**Protein changes in human chronic lymphocytic leukemia cells 24 hours after B-cell receptor stimulation**

Primary chronic lymphocytic leukemia cells were stimulated in culture with anti-IgM F(ab')2 fragments together with CD40 ligand, IL-4 and IL-21, which together can drive these cells into division. Cells one day after stimulation are compared with unstimulated cells from the same patients.

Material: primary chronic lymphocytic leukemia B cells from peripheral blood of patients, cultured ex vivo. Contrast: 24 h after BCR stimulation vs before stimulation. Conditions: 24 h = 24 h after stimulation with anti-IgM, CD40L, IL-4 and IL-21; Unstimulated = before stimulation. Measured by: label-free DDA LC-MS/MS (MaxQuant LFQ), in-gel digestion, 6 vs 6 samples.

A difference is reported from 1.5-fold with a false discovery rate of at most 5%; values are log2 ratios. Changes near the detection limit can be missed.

Of 2998 proteins compared, 114 were higher and 45 lower in “24 h” than in “Unstimulated”.

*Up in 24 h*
{"Gene": "TRAF1", "Accession": "Q13077", "Log2 fold change": "+5.9", "Same direction in": "4/4"}
{"Gene": "RFTN1", "Accession": "Q14699", "Log2 fold change": "+4.9", "Same direction in": "6/6"}
{"Gene": "IL4I1", "Accession": "Q96RQ9", "Log2 fold change": "+4.7", "Same direction in": "5/5"}
{"Gene": "LY75", "Accession": "O60449", "Log2 fold change": "+4.5", "Same direction in": "6/6"}
{"Gene": "ASNS", "Accession": "P08243", "Log2 fold change": "+4.0", "Same direction in": "3/3"}
{"Gene": "MARCKS", "Accession": "P29966", "Log2 fold change": "+3.5", "Same direction in": "2/2"}
{"Gene": "SAMSN1", "Accession": "Q9NSI8", "Log2 fold change": "+3.2", "Same direction in": "2/2"}
{"Gene": "FCER2", "Accession": "P06734", "Log2 fold change": "+2.9", "Same direction in": "5/5"}
{"Gene": "NCF2", "Accession": "P19878", "Log2 fold change": "+2.7", "Same direction in": "6/6"}
{"Gene": "RHOF", "Accession": "Q9HBH0", "Log2 fold change": "+2.7", "Same direction in": "3/3"}
{"Gene": "TRIP10", "Accession": "Q15642", "Log2 fold change": "+2.3", "Same direction in": "5/5"}
{"Gene": "MYO1C", "Accession": "O00159", "Log2 fold change": "+2.2", "Same direction in": "6/6"}
{"Gene": "SLC1A5", "Accession": "Q15758", "Log2 fold change": "+2.1", "Same direction in": "2/2"}
{"Gene": "IRF4", "Accession": "Q15306", "Log2 fold change": "+2.1", "Same direction in": "6/6"}
{"Gene": "SLC3A2", "Accession": "P08195", "Log2 fold change": "+2.0", "Same direction in": "6/6"}
{"Gene": "IRF5", "Accession": "Q13568", "Log2 fold change": "+2.0", "Same direction in": "6/6"}
{"Gene": "IFIH1", "Accession": "Q9BYX4", "Log2 fold change": "+2.0", "Same direction in": "3/3"}
{"Gene": "TFRC", "Accession": "P02786", "Log2 fold change": "+2.0", "Same direction in": "6/6"}
{"Gene": "SQSTM1", "Accession": "Q13501", "Log2 fold change": "+1.9", "Same direction in": "3/3"}
{"Gene": "GRSF1", "Accession": "Q12849", "Log2 fold change": "+1.8", "Same direction in": "6/6"}
{"Gene": "FNBP1", "Accession": "Q96RU3", "Log2 fold change": "+1.8", "Same direction in": "6/6"}
{"Gene": "DDX21", "Accession": "Q9NR30", "Log2 fold change": "+1.8", "Same direction in": "5/6"}
{"Gene": "RAB30", "Accession": "Q15771", "Log2 fold change": "+1.7", "Same direction in": "6/6"}
{"Gene": "TESC", "Accession": "Q96BS2", "Log2 fold change": "+1.7", "Same direction in": "3/3"}
{"Gene": "HLA-DQA2", "Accession": "P01906", "Log2 fold change": "+1.6", "Same direction in": "4/4"}
{"Gene": "KPNA2", "Accession": "P52292", "Log2 fold change": "+1.6", "Same direction in": "2/2"}
{"Gene": "PTPRE", "Accession": "P23469", "Log2 fold change": "+1.6", "Same direction in": "6/6"}
{"Gene": "PDCL3", "Accession": "Q9H2J4", "Log2 fold change": "+1.6", "Same direction in": "5/5"}
{"Gene": "PYCR2", "Accession": "Q96C36", "Log2 fold change": "+1.5", "Same direction in": "4/4"}
{"Gene": "HLA-A", "Accession": "P04439", "Log2 fold change": "+1.5", "Same direction in": "6/6"}
{"Gene": "NFKB2", "Accession": "Q00653", "Log2 fold change": "+1.4", "Same direction in": "6/6"}
{"Gene": "HLA-DQA1", "Accession": "P01909", "Log2 fold change": "+1.4", "Same direction in": "5/5"}
{"Gene": "NECAP2", "Accession": "Q9NVZ3", "Log2 fold change": "+1.4", "Same direction in": "6/6"}
{"Gene": "REL", "Accession": "Q04864", "Log2 fold change": "+1.4", "Same direction in": "6/6"}
{"Gene": "TAGLN2", "Accession": "P37802", "Log2 fold change": "+1.3", "Same direction in": "6/6"}
{"Gene": "STAT5A", "Accession": "P42229", "Log2 fold change": "+1.3", "Same direction in": "6/6"}
{"Gene": "MAGED2", "Accession": "Q9UNF1", "Log2 fold change": "+1.3", "Same direction in": "5/5"}
{"Gene": "POR", "Accession": "P16435", "Log2 fold change": "+1.2", "Same direction in": "6/6"}
{"Gene": "BID", "Accession": "P55957", "Log2 fold change": "+1.2", "Same direction in": "3/3"}
{"Gene": "HLA-B", "Accession": "P01889", "Log2 fold change": "+1.2", "Same direction in": "6/6"}
{"Gene": "TXN", "Accession": "P10599", "Log2 fold change": "+1.2", "Same direction in": "6/6"}
{"Gene": "HLA-DQB1", "Accession": "P01920", "Log2 fold change": "+1.2", "Same direction in": "6/6"}
{"Gene": "CD44", "Accession": "P16070", "Log2 fold change": "+1.2", "Same direction in": "6/6"}
{"Gene": "B2M", "Accession": "P61769", "Log2 fold change": "+1.2", "Same direction in": "6/6"}
{"Gene": "CCR7", "Accession": "P32248", "Log2 fold change": "+1.2", "Same direction in": "5/6"}
{"Gene": "HYOU1", "Accession": "Q9Y4L1", "Log2 fold change": "+1.2", "Same direction in": "6/6"}
{"Gene": "SNX8", "Accession": "Q9Y5X2", "Log2 fold change": "+1.1", "Same direction in": "6/6"}
{"Gene": "HLA-DRA", "Accession": "P01903", "Log2 fold change": "+1.1", "Same direction in": "6/6"}
{"Gene": "WARS1", "Accession": "P23381", "Log2 fold change": "+1.1", "Same direction in": "6/6"}
{"Gene": "IDI1", "Accession": "Q13907", "Log2 fold change": "+1.1", "Same direction in": "6/6"}
{"Gene": "HLA-DRB1", "Accession": "P01911", "Log2 fold change": "+1.1", "Same direction in": "6/6"}
{"Gene": "ETV6", "Accession": "P41212", "Log2 fold change": "+1.1", "Same direction in": "5/6"}
{"Gene": "HLA-C", "Accession": "P10321", "Log2 fold change": "+1.0", "Same direction in": "4/4"}
{"Gene": "HSP90AB2P", "Accession": "Q58FF8", "Log2 fold change": "+1.0", "Same direction in": "6/6"}
{"Gene": "RAPGEF1", "Accession": "Q13905", "Log2 fold change": "+1.0", "Same direction in": "5/5"}
{"Gene": "CD84", "Accession": "Q9UIB8", "Log2 fold change": "+1.0", "Same direction in": "5/5"}
{"Gene": "SCYL2", "Accession": "Q6P3W7", "Log2 fold change": "+1.0", "Same direction in": "6/6"}
{"Gene": "PABPC4", "Accession": "Q13310", "Log2 fold change": "+1.0", "Same direction in": "6/6"}
{"Gene": "FASN", "Accession": "P49327", "Log2 fold change": "+1.0", "Same direction in": "6/6"}
{"Gene": "MS4A1", "Accession": "P11836", "Log2 fold change": "+0.9", "Same direction in": "5/6"}
{"Gene": "HLA-DPA1", "Accession": "P20036", "Log2 fold change": "+0.9", "Same direction in": "6/6"}
{"Gene": "CHCHD2/CHCHD2P9", "Accession": "Q9Y6H1", "Log2 fold change": "+0.9", "Same direction in": "6/6"}
{"Gene": "CYB5R3", "Accession": "P00387", "Log2 fold change": "+0.9", "Same direction in": "5/6"}
{"Gene": "PEA15", "Accession": "Q15121", "Log2 fold change": "+0.9", "Same direction in": "6/6"}
{"Gene": "AARS1", "Accession": "P49588", "Log2 fold change": "+0.9", "Same direction in": "6/6"}
{"Gene": "MAT2A", "Accession": "P31153", "Log2 fold change": "+0.9", "Same direction in": "6/6"}
{"Gene": "EIF1", "Accession": "P41567", "Log2 fold change": "+0.9", "Same direction in": "6/6"}
{"Gene": "RAB21", "Accession": "Q9UL25", "Log2 fold change": "+0.8", "Same direction in": "6/6"}
{"Gene": "ZYX", "Accession": "Q15942", "Log2 fold change": "+0.8", "Same direction in": "5/5"}
{"Gene": "GBF1", "Accession": "Q92538", "Log2 fold change": "+0.8", "Same direction in": "6/6"}
{"Gene": "RPL18A", "Accession": "Q02543", "Log2 fold change": "+0.8", "Same direction in": "5/5"}
{"Gene": "HLA-DPB1", "Accession": "P04440", "Log2 fold change": "+0.8", "Same direction in": "5/6"}
{"Gene": "HDLBP", "Accession": "Q00341", "Log2 fold change": "+0.8", "Same direction in": "6/6"}
{"Gene": "BASP1", "Accession": "P80723", "Log2 fold change": "+0.8", "Same direction in": "5/5"}
{"Gene": "NFKB1", "Accession": "P19838", "Log2 fold change": "+0.7", "Same direction in": "6/6"}
{"Gene": "SAR1A", "Accession": "Q9NR31", "Log2 fold change": "+0.7", "Same direction in": "6/6"}
{"Gene": "ARL8B", "Accession": "Q9NVJ2", "Log2 fold change": "+0.7", "Same direction in": "6/6"}
{"Gene": "PALM2AKAP2", "Accession": "Q9Y2D5", "Log2 fold change": "+0.7", "Same direction in": "6/6"}
{"Gene": "EIF4G1", "Accession": "Q04637", "Log2 fold change": "+0.7", "Same direction in": "6/6"}
{"Gene": "NAMPT", "Accession": "P43490", "Log2 fold change": "+0.7", "Same direction in": "6/6"}
{"Gene": "PPP6R3", "Accession": "Q5H9R7", "Log2 fold change": "+0.7", "Same direction in": "6/6"}
{"Gene": "EIF4H", "Accession": "Q15056", "Log2 fold change": "+0.7", "Same direction in": "6/6"}
{"Gene": "CSDE1", "Accession": "O75534", "Log2 fold change": "+0.7", "Same direction in": "6/6"}
{"Gene": "G3BP1", "Accession": "Q13283", "Log2 fold change": "+0.7", "Same direction in": "6/6"}
{"Gene": "PICALM", "Accession": "Q13492", "Log2 fold change": "+0.7", "Same direction in": "6/6"}
{"Gene": "HSP90B1", "Accession": "P14625", "Log2 fold change": "+0.7", "Same direction in": "6/6"}
{"Gene": "ARL1", "Accession": "P40616", "Log2 fold change": "+0.7", "Same direction in": "6/6"}
{"Gene": "PPP1R9B", "Accession": "Q96SB3", "Log2 fold change": "+0.7", "Same direction in": "6/6"}
{"Gene": "OGT", "Accession": "O15294", "Log2 fold change": "+0.6", "Same direction in": "6/6"}
{"Gene": "SBDS", "Accession": "Q9Y3A5", "Log2 fold change": "+0.6", "Same direction in": "6/6"}
{"Gene": "RANGAP1", "Accession": "P46060", "Log2 fold change": "+0.6", "Same direction in": "6/6"}
{"Gene": "HSP90AB1", "Accession": "P08238", "Log2 fold change": "+0.6", "Same direction in": "6/6"}
{"Gene": "GARS1", "Accession": "P41250", "Log2 fold change": "+0.6", "Same direction in": "6/6"}
{"Gene": "STAT3", "Accession": "P40763", "Log2 fold change": "+0.6", "Same direction in": "6/6"}
{"Gene": "BYSL", "Accession": "Q13895", "Log2 fold change": "+0.6", "Same direction in": "6/6"}
{"Gene": "LRRFIP1", "Accession": "Q32MZ4", "Log2 fold change": "+0.6", "Same direction in": "6/6"}
{"Gene": "GRPEL1", "Accession": "Q9HAV7", "Log2 fold change": "+0.6", "Same direction in": "6/6"}
{"Gene": "EED", "Accession": "O75530", "Log2 fold change": "+0.6", "Same direction in": "6/6"}
{"Gene": "DNAJA1", "Accession": "P31689", "Log2 fold change": "+0.6", "Same direction in": "5/6"}
{"Gene": "FKBP2", "Accession": "P26885", "Log2 fold change": "+0.6", "Same direction in": "6/6"}

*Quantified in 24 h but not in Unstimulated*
{"Gene": "BCL2L1", "Accession": "Q07817", "Replicates detected": "6/6"}
{"Gene": "SNX11", "Accession": "Q9Y5W9", "Replicates detected": "6/6"}
{"Gene": "NR4A3", "Accession": "Q92570", "Replicates detected": "6/6"}
{"Gene": "TPT1", "Accession": "P13693", "Replicates detected": "5/6"}
{"Gene": "SLC1A4", "Accession": "P43007", "Replicates detected": "5/6"}
{"Gene": "LGALS3", "Accession": "P17931", "Replicates detected": "5/6"}
{"Gene": "TRADD", "Accession": "Q15628", "Replicates detected": "5/6"}
{"Gene": "TNFRSF4", "Accession": "P43489", "Replicates detected": "5/6"}
{"Gene": "IGSF3", "Accession": "O75054", "Replicates detected": "6/6"}
{"Gene": "SLC7A5", "Accession": "Q01650", "Replicates detected": "6/6"}
{"Gene": "TNFAIP3", "Accession": "P21580", "Replicates detected": "6/6"}
{"Gene": "SEC14L1", "Accession": "Q92503", "Replicates detected": "5/6"}
{"Gene": "FAS", "Accession": "P25445", "Replicates detected": "5/6"}
{"Gene": "CLIP2", "Accession": "Q9UDT6", "Replicates detected": "5/6"}

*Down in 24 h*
{"Gene name": "IGHD", "Protein id": "P01880", "Log2 fold change": -2.6, "Same direction in": "3/3"}
{"Gene name": "FCRLA", "Protein id": "Q7L513", "Log2 fold change": -2.5, "Same direction in": "5/5"}
{"Gene name": "IGHM", "Protein id": "P01871", "Log2 fold change": -2.0, "Same direction in": "6/6"}
{"Gene name": "RIPOR2", "Protein id": "Q9Y4F9", "Log2 fold change": -2.0, "Same direction in": "6/6"}
{"Gene name": "ITGB1", "Protein id": "P05556", "Log2 fold change": -1.6, "Same direction in": "5/5"}
{"Gene name": "BANK1", "Protein id": "Q8NDB2", "Log2 fold change": -1.4, "Same direction in": "6/6"}
{"Gene name": "CYB561A3", "Protein id": "Q8NBI2", "Log2 fold change": -1.3, "Same direction in": "3/3"}
{"Gene name": "IPO11", "Protein id": "Q9UI26", "Log2 fold change": -1.3, "Same direction in": "4/4"}
{"Gene name": "STAT2", "Protein id": "P52630", "Log2 fold change": -1.2, "Same direction in": "6/6"}
{"Gene name": "WASHC4", "Protein id": "Q2M389", "Log2 fold change": -1.1, "Same direction in": "5/5"}
{"Gene name": "DIP2B", "Protein id": "Q9P265", "Log2 fold change": -1.1, "Same direction in": "6/6"}
{"Gene name": "YLPM1", "Protein id": "P49750", "Log2 fold change": -1.1, "Same direction in": "5/5"}
{"Gene name": "DOCK11", "Protein id": "Q5JSL3", "Log2 fold change": -1.0, "Same direction in": "6/6"}
{"Gene name": "IRF8", "Protein id": "Q02556", "Log2 fold change": -1.0, "Same direction in": "6/6"}
{"Gene name": "RCSD1", "Protein id": "Q6JBY9", "Log2 fold change": -1.0, "Same direction in": "6/6"}
{"Gene name": "NIBAN3", "Protein id": "Q86XR2", "Log2 fold change": -0.9, "Same direction in": "5/5"}
{"Gene name": "APOBEC3F", "Protein id": "Q8IUX4", "Log2 fold change": -0.9, "Same direction in": "4/4"}
{"Gene name": "C16orf54", "Protein id": "Q6UWD8", "Log2 fold change": -0.9, "Same direction in": "6/6"}
{"Gene name": "ADD3", "Protein id": "Q9UEY8", "Log2 fold change": -0.8, "Same direction in": "5/5"}
{"Gene name": "DOK3", "Protein id": "Q7L591", "Log2 fold change": -0.8, "Same direction in": "5/5"}
{"Gene name": "CDKN1B", "Protein id": "P46527", "Log2 fold change": -0.8, "Same direction in": "5/5"}
{"Gene name": "MAP4K1", "Protein id": "Q92918", "Log2 fold change": -0.8, "Same direction in": "6/6"}
{"Gene name": "RASGRP2", "Protein id": "Q7LDG7", "Log2 fold change": -0.8, "Same direction in": "6/6"}
{"Gene name": "TRIM22", "Protein id": "Q8IYM9", "Log2 fold change": -0.8, "Same direction in": "6/6"}
{"Gene name": "CCDC88A", "Protein id": "Q3V6T2", "Log2 fold change": -0.8, "Same direction in": "6/6"}
{"Gene name": "HVCN1", "Protein id": "Q96D96", "Log2 fold change": -0.8, "Same direction in": "6/6"}
{"Gene name": "MBD4", "Protein id": "O95243", "Log2 fold change": -0.8, "Same direction in": "5/5"}
{"Gene name": "DTX3L", "Protein id": "Q8TDB6", "Log2 fold change": -0.7, "Same direction in": "6/6"}
{"Gene name": "NNT", "Protein id": "Q13423", "Log2 fold change": -0.7, "Same direction in": "6/6"}
{"Gene name": "PIK3AP1", "Protein id": "Q6ZUJ8", "Log2 fold change": -0.7, "Same direction in": "6/6"}
{"Gene name": "ARAP1", "Protein id": "Q96P48", "Log2 fold change": -0.7, "Same direction in": "5/5"}
{"Gene name": "CDK14", "Protein id": "O94921", "Log2 fold change": -0.7, "Same direction in": "5/6"}
{"Gene name": "BLK", "Protein id": "P51451", "Log2 fold change": -0.7, "Same direction in": "5/5"}
{"Gene name": "AHNAK", "Protein id": "Q09666", "Log2 fold change": -0.7, "Same direction in": "6/6"}
{"Gene name": "SUN2", "Protein id": "Q9UH99", "Log2 fold change": -0.7, "Same direction in": "6/6"}
{"Gene name": "FGD3", "Protein id": "Q5JSP0", "Log2 fold change": -0.7, "Same direction in": "6/6"}
{"Gene name": "TBK1", "Protein id": "Q9UHD2", "Log2 fold change": -0.6, "Same direction in": "5/6"}
{"Gene name": "GGA2", "Protein id": "Q9UJY4", "Log2 fold change": -0.6, "Same direction in": "5/6"}
{"Gene name": "NUP210", "Protein id": "Q8TEM1", "Log2 fold change": -0.6, "Same direction in": "6/6"}
{"Gene name": "MPG", "Protein id": "P29372", "Log2 fold change": -0.6, "Same direction in": "5/6"}
{"Gene name": "ARHGAP15", "Protein id": "Q53QZ3", "Log2 fold change": -0.6, "Same direction in": "6/6"}
{"Gene name": "TMT1A", "Protein id": "Q9H8H3", "Log2 fold change": -0.6, "Same direction in": "6/6"}
{"Gene name": "TMEM109", "Protein id": "Q9BVC6", "Log2 fold change": -0.6, "Same direction in": "6/6"}
{"Gene name": "FGR", "Protein id": "P09769", "Log2 fold change": -0.6, "Same direction in": "5/6"}
{"Gene name": "APOBEC3C", "Protein id": "Q9NRW3", "Log2 fold change": -0.6, "Same direction in": "6/6"}

The survival protein Bcl-xL (BCL2L1), the NF-kB regulator A20 (TNFAIP3) and OX40 (TNFRSF4) are detected only after stimulation. Amino acid transporters SLC7A5, SLC3A2 and SLC1A5 rise, preparing cells for growth, while the cell-cycle inhibitor p27 (CDKN1B) and the B-cell receptor scaffold BANK1 decrease.